## BP0385 – Exported protein in Bordetella pertussis [Q7VSM1]

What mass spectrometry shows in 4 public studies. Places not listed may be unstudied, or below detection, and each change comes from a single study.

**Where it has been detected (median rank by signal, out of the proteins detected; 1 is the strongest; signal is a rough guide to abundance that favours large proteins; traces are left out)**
cultured cells [rank 190 of 1500 (4 studies, 30 to 460)]

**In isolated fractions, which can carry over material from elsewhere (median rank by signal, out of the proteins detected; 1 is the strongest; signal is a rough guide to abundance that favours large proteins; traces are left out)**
cultured cells, culture medium [rank 26 of 710 (1 study)]

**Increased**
iron-depleted vs iron-replete medium, hfq mutant, in Bordetella pertussis Tohama I cultured in Steiner-Scholte medium: 1.5× (n=4)

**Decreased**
50 mM MgSO4 modulating conditions vs non-modulating conditions, in wild type, in Bordetella pertussis Tohama I cells grown in Stainer-Scholte medium: 2.3× (n=5)